== Solute carrier family 39 member 11 (SLC39A11), Sus scrofa [A0A286ZV43] ==

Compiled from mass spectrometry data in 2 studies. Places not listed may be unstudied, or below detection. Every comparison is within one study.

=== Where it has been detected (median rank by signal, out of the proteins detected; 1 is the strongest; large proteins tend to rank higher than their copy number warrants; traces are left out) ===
- stomach pylorus	#1900 of 3000 (1 study)
- distal colon	#2000 of 3200 (1 study)
- pancreas	#3500 of 6900 (1 study)